== Sus scrofa XP_003480935.1, receptor expression-enhancing protein 5 ==

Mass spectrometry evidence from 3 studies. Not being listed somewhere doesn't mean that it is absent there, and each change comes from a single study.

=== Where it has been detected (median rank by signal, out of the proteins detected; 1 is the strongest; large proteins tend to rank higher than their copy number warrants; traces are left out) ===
• muscle satellite cells  #430 of 2700 (1 study)
• heart  #480 of 1300 (2 studies, 340 to 620)
• skeletal muscle  #790 of 1800 (2 studies, 780 to 800)
• triceps brachii muscle  #630 of 950 (1 study)
• skeletal muscle (upper arm)  #810 of 1600 (1 study)